## Sec23b Protein transport protein Sec23B, Mus musculus (entries 1 to 174 of 349)

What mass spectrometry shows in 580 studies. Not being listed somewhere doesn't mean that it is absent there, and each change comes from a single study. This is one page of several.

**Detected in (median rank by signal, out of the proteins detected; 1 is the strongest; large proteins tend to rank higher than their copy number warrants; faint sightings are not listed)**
* lacrimal gland	#86 of 1500 (1 study)
* sublingual gland	#160 of 3900 (1 study)
* activated CD4+ T cells	#250 of 4600 (2 studies, 250 to 260)
* γδT17 cells	#300 of 6100 (1 study)
* pancreas	#270 of 4800 (4 studies, 88 to 440)
* Paneth cells (Mus musculus with Salmonella enterica)	#270 of 4600 (1 study)
* Th2 cells	#350 of 7200 (2 studies, 270 to 440)
* Paneth cells	#290 of 4600 (1 study)
* pancreatic islets	#320 of 5500 (7 studies, 130 to 560)
* pancreatic beta cells	#250 of 2700 (2 studies, 220 to 280)
* alveolar type 2 cells	#320 of 3700 (1 study)
* submandibular gland	#410 of 3900 (1 study)
* cancer-associated fibroblasts	#490 of 5500 (1 study)
* MIN6 cells	#510 of 5600 (2 studies, 420 to 600)
* muscle satellite cells	#360 of 2700 (1 study)
* proximal colon	#550 of 5900 (1 study)
* liver endothelial cells	#500 of 4100 (1 study)
* naive CD4+ T cells	#490 of 3800 (3 studies, 460 to 1200)
* B16 cells	#590 of 5600 (1 study)
* activated B cells	#740 of 7800 (2 studies, 500 to 980)
* preosteoclasts	#630 of 5600 (1 study)
* iKras PDAC cells	#610 of 5100 (1 study)
* cytotoxic T cells	#710 of 6600 (5 studies, 630 to 880)
* distal colon	#710 of 6000 (1 study)
* MPC3 cells	#500 of 2500 (1 study)
* activated splenocytes	#720 of 5000 (1 study)
* intestinal epithelial cells	#870 of 7300 (1 study)
* liver sinusoidal endothelial cells	#820 of 6500 (1 study)
* bone marrow monocytes	#660 of 4100 (1 study)
* kidney medullary cells	#680 of 4200 (1 study)
* IMG microglial cells	#930 of 7700 (2 studies, 680 to 1200)
* blood progenitor cells	#1000 of 8300 (1 study)
* lymph node T cells	#930 of 7000 (1 study)
* ileum	#690 of 3800 (2 studies, 680 to 690)
* glomeruli	#1100 of 9700 (1 study)
* lung tumor	#810 of 5000 (2 studies, 600 to 1000)
* spinal cord macrophages	#1100 of 8400 (1 study)
* MEF cells	#830 of 5100 (1 study)
* ML-1 cells	#970 of 7000 (1 study)
* spleen T cells	#680 of 3300 (1 study)
* osteoclasts	#700 of 3400 (1 study)
* AML cells	#890 of 5600 (1 study)
* embryo	#920 of 5700 (1 study)
* LLC cells	#910 of 5500 (1 study)
* colon (Mus musculus with Citrobacter rodentium)	#850 of 4700 (1 study)
* retinal progenitor cells	#860 of 4700 (1 study)
* Ba/F3 cells	#870 of 4900 (3 studies, 710 to 960)
* CD8+ T cells	#1000 of 6500 (15 studies, middle half 790 to 1200)
* somites	#1100 of 7500 (1 study)
* mIMCD-3 cells	#900 of 5100 (2 studies, 840 to 960)
* B16-F10 cells	#1100 of 7400 (1 study)
* prostate	#710 of 3100 (2 studies, 650 to 770)
* Pfa1 cells	#820 of 4100 (1 study)
* gastric epithelial cells	#850 of 4400 (1 study)
* MutuDC cells	#1000 of 6400 (1 study)
* B cells	#1000 of 6000 (3 studies, 830 to 1900)
* thymus	#1200 of 7800 (3 studies, 810 to 1300)
* fibroblasts	#1100 of 6400 (2 studies, 550 to 1600)
* sperm	#900 of 4600 (2 studies, 710 to 1100)
* bEnd.3 cells	#980 of 5300 (2 studies, 820 to 1100)
* head	#1000 of 5800 (1 study)
* naive CD8+ T cells	#930 of 4700 (2 studies, 870 to 1000)
* natural killer cells	#930 of 4600 (2 studies, 870 to 980)
* anterior presomitic mesoderm	#1200 of 7500 (1 study)
* gastruloids	#970 of 5000 (1 study)
* J774A.1 cells	#1100 of 5900 (1 study)
* LM3 cells	#1100 of 5800 (1 study)
* mammary tumor cells	#730 of 2700 (1 study)
* E0771 cells	#1100 of 6000 (1 study)
* C2C12 cells	#1100 of 6100 (2 studies, 1100 to 1200)
* CD4+ T cells	#1200 of 6600 (8 studies, middle half 1100 to 1300)
* granulosa cells	#820 of 3200 (1 study)
* colon	#850 of 3400 (11 studies, middle half 610 to 1200)
* lineage-negative bone marrow cells	#920 of 4000 (1 study)
* TtT/GF cells	#650 of 2000 (1 study)
* N9 microglia	#1200 of 6300 (1 study)
* BMA3.1A7 cells	#1100 of 5500 (1 study)
* peritoneal macrophages	#1300 of 6800 (1 study)
* stomach	#1400 of 7700 (3 studies, 780 to 1700)
* posterior presomitic mesoderm	#1300 of 7400 (1 study)
* cecum	#1000 of 4200 (1 study)
* NIH-3T3 cells	#1100 of 4900 (7 studies, 740 to 2000)
* pericytes	#1100 of 5000 (1 study)
* immortalized macrophages	#940 of 3400 (2 studies, 790 to 1100)
* pancreatic cancer organoids	#1100 of 5100 (1 study)
* hepatocellular carcinoma tumor	#540 of 1100 (1 study)
* T cells	#1200 of 5100 (4 studies, 1000 to 1300)
* bone marrow-derived dendritic cells (Mus musculus with Murine coronavirus)	#820 of 2600 (1 study)
* small cell lung cancer cells	#1200 of 5700 (1 study)
* colon secretory progenitor cells	#550 of 1100 (1 study)
* spermatogonia	#1300 of 5900 (2 studies, 1100 to 1400)
* Neuro-2a cells	#1400 of 6900 (3 studies, 1300 to 2400)
* colon epithelial cells	#1100 of 4700 (5 studies, 800 to 1400)
* BV-2 cells	#1300 of 6000 (5 studies, 780 to 1300)
* bone marrow-derived dendritic cells	#890 of 2900 (2 studies, 360 to 1400)
* RAW264.7 cells	#1200 of 5300 (3 studies, 970 to 1300)
* embryonic cerebral cortex	#1300 of 6200 (2 studies, 1000 to 1600)
* T-cell blasts	#1100 of 4100 (1 study)
* spleen	#1300 of 6300 (12 studies, middle half 1100 to 1700)
* lung fibroblasts	#1400 of 7100 (1 study)
* neocortex	#1200 of 5100 (1 study)
* pancreatic epithelial cells	#1200 of 5400 (1 study)
* spleen B cells	#1300 of 5900 (2 studies, 1300 to 1400)
* Pfa1 embryonic fibroblasts	#750 of 1900 (1 study)
* cortical thymic epithelial cells	#940 of 2900 (1 study)
* bone marrow pro/pre-B cells	#1100 of 4200 (1 study)
* thoracic aorta	#1500 of 7900 (1 study)
* alveolar macrophages	#1100 of 4000 (1 study)
* reprogrammed hepatocytes	#1100 of 3800 (1 study)
* embryonic fibroblasts	#1200 of 5000 (25 studies, middle half 790 to 1800)
* large intestine	#1500 of 7300 (1 study)
* spermatocytes	#1500 of 7000 (1 study)
* RAW264.7 cells (Mus musculus with Streptococcus suis)	#940 of 2800 (1 study)
* primary myoblasts	#1300 of 5000 (2 studies, 630 to 1900)
* bone marrow inflammatory monocytes	#1400 of 6700 (1 study)
* bone marrow-derived macrophages	#1100 of 3600 (13 studies, middle half 760 to 1200)
* cardiac endothelial cells	#830 of 2100 (1 study)
* hepatoma cells	#1700 of 8600 (1 study)
* preCFU-E bone marrow progenitors	#1200 of 4400 (1 study)
* cultured microglia	#1500 of 7000 (1 study)
* podocytes	#1400 of 5500 (2 studies, 1300 to 1500)
* lung tumor-derived cells	#800 of 1800 (1 study)
* cecal submucosal edema	#850 of 2100 (1 study)
* Hoxb8-FL cells	#960 of 2600 (1 study)
* Hoxb8-derived macrophages	#1400 of 5100 (2 studies, 1100 to 1600)
* kidney	#1400 of 5200 (24 studies, middle half 1200 to 1800)
* preMegE bone marrow progenitors	#1200 of 4200 (1 study)
* cortical neurons (Mus musculus with West Nile virus)	#1400 of 4800 (1 study)
* glomerular endothelial cells	#1200 of 4000 (1 study)
* AML12 cells	#1200 of 4100 (3 studies, 940 to 1600)
* immortalized bone marrow-derived macrophages	#1300 of 4400 (5 studies, 930 to 2100)
* intestinal organoids	#1300 of 4600 (3 studies, 1100 to 1500)
* fetal liver HSPCs	#1200 of 3800 (1 study)
* RIL-175 cells	#860 of 1900 (1 study)
* small intestine epithelium	#1300 of 4200 (2 studies, 640 to 1900)
* jejunum	#1500 of 5400 (3 studies, 1400 to 3400)
* lung	#1500 of 5800 (17 studies, middle half 1200 to 2000)
* gonadal white adipocytes	#1800 of 7600 (1 study)
* paw skin	#1700 of 6900 (2 studies, 1600 to 1800)
* MH22a cells	#1600 of 6300 (1 study)
* embryo head	#1700 of 7400 (1 study)
* kidney glomerulus	#1900 of 8800 (1 study)
* neural progenitor cells	#1400 of 4600 (2 studies, 1200 to 1600)
* peritoneal mast cells	#1400 of 4700 (1 study)
* splenic CD4+ T cells	#860 of 1700 (1 study)
* CT26 cells	#960 of 2100 (1 study)
* blood myeloid cells	#1600 of 6000 (1 study)
* embryonic stem cells	#1500 of 4900 (26 studies, middle half 1300 to 1900)
* intestine	#1600 of 6000 (4 studies, 1300 to 3400)
* colon enterocytes	#820 of 1500 (1 study)
* forepaw	#1300 of 3500 (1 study)
* Hepa 1-6 cells	#1700 of 6100 (2 studies, 1200 to 2200)
* cortical cultures	#1400 of 4200 (1 study)
* type II pneumocytes	#880 of 1600 (1 study)
* CLU177 cells	#1400 of 4100 (1 study)
* bone marrow	#1500 of 4400 (4 studies, 1300 to 2200)
* neural stem cells	#1400 of 4000 (3 studies, 1300 to 1900)
* macrophages	#1600 of 5500 (2 studies, 1100 to 2100)
* lung adenocarcinoma cells	#1700 of 5500 (1 study)
* neuroblastoma tumor	#2000 of 8200 (2 studies, 1900 to 2200)
* colon absorptive progenitor cells	#920 of 1600 (1 study)
* cortical astrocytes	#1800 of 6500 (1 study)
* small intestine	#1800 of 6000 (2 studies, 1200 to 2400)
* bone marrow-derived macrophages (Mus musculus with Mycobacterium avium)	#1100 of 2100 (1 study)
* activated T cells	#1100 of 2300 (1 study)
* nucleus accumbens	#1700 of 5400 (1 study)
* Hoxb8 progenitor cells	#1600 of 4800 (1 study)
* ovary	#2000 of 6900 (2 studies, 1700 to 2300)
* back skin	#1400 of 3600 (1 study)
* cortical cultures (Mus musculus with Human alphaherpesvirus 1)	#1500 of 4100 (1 study)
* microglia	#1800 of 5600 (10 studies, middle half 1400 to 2700)
* brain endothelial cells	#1600 of 4300 (5 studies, 1100 to 2500)
* induced regulatory T cells	#1500 of 3800 (1 study)
* dorsal root ganglion macrophages	#1000 of 1900 (1 study)